**Protein GREB1 (GREB1), Homo sapiens [Q4ZG55]**

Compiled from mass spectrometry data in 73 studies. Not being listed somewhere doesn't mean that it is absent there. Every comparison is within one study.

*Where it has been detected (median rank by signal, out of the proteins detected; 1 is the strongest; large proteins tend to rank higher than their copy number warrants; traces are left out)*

* MCF7 and T47D cells	no. 1300 of 7400 (1 study)
* embryoid bodies	no. 1700 of 7200 (1 study)
* K029A cells	no. 1700 of 6600 (1 study)
* MCF-7 cells	no. 2100 of 6600 (17 studies, middle half 1900 to 2400)
* germinal vesicle oocytes	no. 2200 of 6000 (1 study)
* 2-cell embryo	no. 2300 of 6100 (1 study)
* granulosa cells	no. 2200 of 5200 (2 studies, 1700 to 2700)
* T47D cells	no. 2900 of 6400 (2 studies, 2500 to 3300)
* mammary epithelial and breast cancer cell lines	no. 2400 of 4300 (1 study)
* iPSC-derived midbrain progenitor cells	no. 3200 of 6700 (1 study)
* neural progenitor cells	no. 3500 of 7500 (2 studies, 2600 to 4400)
* HepG2 cells	no. 3600 of 7700 (9 studies, middle half 3400 to 4800)
* sperm	no. 3100 of 5000 (1 study)
* SK-MEL-28 cells	no. 4600 of 11000 (1 study)
* iPSC-derived neurons	no. 4100 of 8100 (3 studies, 3100 to 5400)
* neural stem cells	no. 4200 of 8400 (2 studies)
* skeletal muscle	no. 3400 of 5100 (1 study)
* induced pluripotent stem cells	no. 4000 of 7200 (1 study)
* iPSC-derived neuronal cells	no. 4300 of 7600 (1 study)
* foreskin fibroblasts	no. 4300 of 7200 (1 study)
* Ishikawa cells	no. 4300 of 6800 (1 study)
* MEL202 R625G-DEG cells	no. 4600 of 7900 (1 study)
* melanoma cells	no. 4500 of 7400 (1 study)
* BT-474 cells	no. 4800 of 8000 (2 studies, 2900 to 6700)
* iPSC-derived neural cells	no. 5200 of 8300 (1 study)
* BT-549 cells	no. 4800 of 7000 (1 study)
* VCaP cells	no. 4800 of 7100 (1 study)
* SH-SY5Y cells	no. 5800 of 9400 (3 studies, 4800 to 6200)
* induced neurons	no. 5300 of 7600 (3 studies, 3200 to 5700)
* Huh7 cells	no. 7200 of 11000 (1 study)

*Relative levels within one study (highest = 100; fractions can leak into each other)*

* MCF7 cells 100, LCC2 cells 61, HCC70 cells 20, HCC1954 cells 17, down to BT-549 cells 11
* MCF7 cells 100, T47D cells 71, HCC1419 cells 24, CAL-51 cells 20, down to SUM149PT cells 13
* embryoid bodies 100, foreskin fibroblasts 31, induced pluripotent stem cells 27
* P30-OHKUBO cells 100, HAL-01 cells 89, 697 cells 40, Kasumi-9 cells 37, down to SUP-B15 cells 5
* MCF7 cells 100, SK-MEL-2 cells 18, LPS141 cells 7
* MCF7 cells 100, HepG2 cells 30, LNCaP cells 8, U2OS cells 7, down to K562 cells 4

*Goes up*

* embryoid bodies vs iPSCs [embryoid bodies differentiated from human hi12 iPSCs vs human hi12 induced pluripotent stem cells]: 3.2x (n=3)
* embryoid body differentiation vs undifferentiated stem cells [embryoid bodies differentiated from human H9 embryonic stem cells vs human H9 embryonic stem cells]: 1.5x (n=3)
* elesclomol with CuCl2 vs vehicle (DMSO) [human HT-1080 fibrosarcoma cells]: 1.4x (n=3)
* Ngn2-induced neurons (18 days) vs hiPSCs [human hiPSC-derived Ngn2-induced neurons vs human hiPSCs]: 3.4x (n=2)
* day 2 vs day 0 of neuronal differentiation [H9 human embryonic stem cells differentiating into induced neurons by NGN2 induction]: 1.5x (n=2)
* day 4 vs day 0 of neuronal differentiation [H9 human embryonic stem cells differentiating into induced neurons by NGN2 induction]: 2.1x (n=2)
* day 6 vs day 0 of neuronal differentiation [H9 human embryonic stem cells differentiating into induced neurons by NGN2 induction]: 2.6x (n=2)
* day 8 vs day 0 of neuronal differentiation [H9 human embryonic stem cells differentiating into induced neurons by NGN2 induction]: 2.7x (n=2); this study has 2 more such comparisons
* iPSC-derived endothelial cells (day 21) vs undifferentiated iPSCs [human iPSC-derived endothelial cells vs human induced pluripotent stem cells]: 4.9x (n=3)
* day 3 of neuronal differentiation vs undifferentiated iPSCs [human KOLF2.1J iPSCs differentiated into neurons in culture]: 4.7x (n=5)
* day 7 of neuronal differentiation vs undifferentiated iPSCs [human KOLF2.1J iPSCs differentiated into neurons in culture]: 8.7x (n=5)
* day 10 of neuronal differentiation vs undifferentiated iPSCs [human KOLF2.1J iPSCs differentiated into neurons in culture]: 6.7x (n=5)
* day 14 of neuronal differentiation vs undifferentiated iPSCs [human KOLF2.1J iPSCs differentiated into neurons in culture]: 5.8x (n=5); this study has 2 more such comparisons
* day 4 of differentiation vs day 0 iPSCs [human Ff-I01 iPSCs differentiated into hepatocyte-like cells in 2D culture]: 3.5x (n=2)
* day 7 of differentiation vs day 0 iPSCs [human Ff-I01 iPSCs differentiated into hepatocyte-like cells in 2D culture]: 2.9x (n=3)
* day 9 of differentiation vs day 0 iPSCs [human Ff-I01 iPSCs differentiated into hepatocyte-like cells in 2D culture]: 2.1x (n=3)
* day 15 of differentiation vs day 0, wild type [human LUHMES cells differentiated towards neurons in culture]: 1.9x (n=3)
* talazoparib (50 nM, 48 h) vs DMSO [human MEL202 R625G-DEG (SF3B1 revertant, degron knock-in) uveal melanoma cells]: 1.5x (n=2)
* 1 nM R1881 for 14 h vs DMSO [human VCaP prostate cancer cells after 2 days in hormone-deprived medium]: 1.9x (n=3)
* 1 nM R1881 for 28 h vs DMSO [human VCaP prostate cancer cells after 2 days in hormone-deprived medium]: 1.9x (n=3)

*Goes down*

* Zika virus infection vs mock, in empty-vector control cells [human Huh7.5 hepatoma cells transduced with lentivirus]: quantified only in control mock (n=4)
* dengue virus 2 infection vs mock, in empty-vector control cells [human Huh7.5 hepatoma cells transduced with lentivirus]: quantified only in control mock (n=5)
* day 60 vs day 5 of maturation, wild type [human iPSC-derived cardiomyocytes]: 3.4x (n=3)
* day 60 vs day 5 of maturation, cTnC D65A mutant [human iPSC-derived cardiomyocytes]: quantified only in D65A day 5 (n=3)
* chronic BRAF-inhibitor resistant vs parental, both DMSO-treated [human K029A melanoma cells]: 10x (n=3)
* co-culture with MDA-MB-231 cells (24 h, Transwell) vs culture alone [human MCF7 breast cancer cells]: 1.4x (n=3)
* co-culture with neural progenitor cells vs spheroids alone [human MCF-7 breast cancer cells FACS-sorted from 3D spheroids]: 2.8x (n=4)
* STARD7 shRNA knockdown vs control shRNA [human MCF7 breast cancer cells]: 2.6x (n=3)
* long-term estrogen-deprived (LTED) vs parental, both serum-starved and unstimulated [human MCF7 breast cancer cells]: 24x (n=3)
* tamoxifen-resistant (TAMR) vs parental, both serum-starved and unstimulated [human MCF7 breast cancer cells]: quantified only in parental 0 min (n=3)
* long-term estrogen-deprived (LTED) cells in their own estrogen-free medium vs parental cells in normal medium [human MCF7 breast cancer cells]: quantified only in parental (n=3)
* tamoxifen-resistant (TAMR) cells with 4-hydroxytamoxifen vs parental cells in normal medium [human MCF7 breast cancer cells]: quantified only in parental (n=3)
* long-term estrogen deprivation vs parental regular medium [human MCF7 breast cancer cells]: 16x (n=3)

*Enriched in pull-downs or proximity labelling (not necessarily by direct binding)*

* GFP-TRIB3 N-terminal deletion pull-down vs GFP alone [anti-GFP pull-downs from human HEK293T cells transiently expressing GFP-fusion proteins]: quantified only in TRIB3 dN (n=3)
* ERα pull-down vs IgG control, wild-type ERα vehicle [anti-ERα RIME pull-downs from human HepG2 cells stably expressing wild-type ERα vs IgG control RIME pull-downs from human HepG2 cells stably expressing ERα]: quantified only in WT vehicle (n=2)
* ERalpha ChIP vs IgG control [anti-ERalpha chromatin immunoprecipitates from human MCF-7 cells vs anti-IgG chromatin immunoprecipitates from human MCF-7 cells]: 8.5x (n=3)
* ERα pull-down vs IgG, both DMSO-treated [RIME pull-downs from human MCF-7 cells]: quantified only in ER DMSO (n=4)
* ERα pull-down vs IgG, both dTRIM24-treated [RIME pull-downs from human MCF-7 cells]: quantified only in ER dTRIM24 (n=4)
* anti-ER pull-down vs rabbit IgG, both DMSO-treated [RIME pull-downs from human MCF7 cells]: 1100x (n=4)
* anti-ER pull-down vs rabbit IgG, both Nutlin-treated [RIME pull-downs from human MCF7 cells]: 1900x (n=4)

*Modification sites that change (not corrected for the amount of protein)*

* S1124 phosphorylation (Q4ZG55): 10% serum (10 min) vs untreated [human BT-474 cells]: 11x higher (n=4)
* S1127 phosphorylation (Q4ZG55): EGF 5 nM (10 min) vs unstimulated in parental cells [human MCF7 breast cancer cells]: 14x higher (n=3)
* S1160 phosphorylation (Q4ZG55): long-term oestrogen deprivation (LTED) vs estradiol-supplemented wild type [human MCF7 breast cancer cells]: 3.7x lower (n=3)
* S1160 phosphorylation (Q4ZG55): long-term estrogen-deprived (LTED) vs parental, both serum-starved and unstimulated [human MCF7 breast cancer cells]: 47x lower (n=3)
* S1160 phosphorylation (Q4ZG55): 4 days vs 0 min of differentiation [human pluripotent stem cells differentiating into cerebral organoids]: 1.4x higher (n=4)
* S1160 phosphorylation (Q4ZG55): 8 days vs 0 min of differentiation [human pluripotent stem cells differentiating into cerebral organoids]: 1.7x higher (n=4)
* S1190 phosphorylation (Q4ZG55): 10% serum (10 min) vs untreated [human BT-474 cells]: 38x higher (n=4)
* S1193 phosphorylation (Q4ZG55): long-term estrogen-deprived (LTED) vs parental, both serum-starved and unstimulated [human MCF7 breast cancer cells]: 62x lower (n=3)
* S320 phosphorylation (Q4ZG55): 10% serum (10 min) vs untreated [human BT-474 cells]: 1.9x higher (n=4)
* T1097 phosphorylation (Q4ZG55): 4 days vs 0 min of differentiation [human pluripotent stem cells differentiating into cerebral organoids]: 4.1x higher (n=4)
* T1097 phosphorylation (Q4ZG55): 8 days vs 0 min of differentiation [human pluripotent stem cells differentiating into cerebral organoids]: 5.1x higher (n=4)